# RRG9 (Required for respiratory growth protein 9, mitochondrial) in Saccharomyces cerevisiae

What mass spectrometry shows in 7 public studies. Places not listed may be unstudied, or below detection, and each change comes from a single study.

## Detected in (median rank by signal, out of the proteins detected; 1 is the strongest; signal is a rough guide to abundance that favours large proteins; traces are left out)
  cultured cells	no. 2200 of 4200 (3 studies, 1900 to 2800)

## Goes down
  Saccharomyces cerevisiae chemostat cultures at dilution rate 0.2 per hour | nitrogen limitation (C/N 50) vs carbon limitation | 1.6x (n=2)
  Saccharomyces cerevisiae chemostat cultures at dilution rate 0.2 per hour | nitrogen limitation (C/N 115) vs carbon limitation | 1.7x (n=2)
  chromatin fraction of alpha-factor G1-arrested Saccharomyces cerevisiae cells | Zeocin vs untreated, in wild-type cells | 1.6x (n=3)
  mitochondria isolated from Saccharomyces cerevisiae YPH499 cells | 37 °C vs 23 °C in wild type | 1.6x (n=4)

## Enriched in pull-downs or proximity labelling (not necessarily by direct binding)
  TAP pull-downs from Saccharomyces cerevisiae BY4741 cells grown in YPD | Prp43-TAP pull-down vs untagged control pull-down | quantified only in Prp43-TAP (n=4)